EAR1, Protein EAR1, Saccharomyces cerevisiae [Q03212]

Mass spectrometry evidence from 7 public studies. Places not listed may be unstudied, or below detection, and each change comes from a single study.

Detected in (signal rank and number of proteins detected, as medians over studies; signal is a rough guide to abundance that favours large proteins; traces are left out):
* cultured cells  #2800 of 4400 (3 studies, 2600 to 3100)

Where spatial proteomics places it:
* endosome  yeast cells

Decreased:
* 42 °C for 60 min vs 25 °C, Hsf1-depleted Msn2/4-deleted cells, in Saccharomyces cerevisiae cells: 2.8x (n=3)
* 2 h glycerol at 37°C vs glucose, wild type, in Saccharomyces cerevisiae BY4741 cells: 2.2x (n=4)

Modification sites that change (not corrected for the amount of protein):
* S399 phosphorylation (Q03212): nitrogen starvation vs exponential growth, wild type, in Saccharomyces cerevisiae wild-type cells grown in synthetic dextrose complete medium: 1.9x lower (n=6)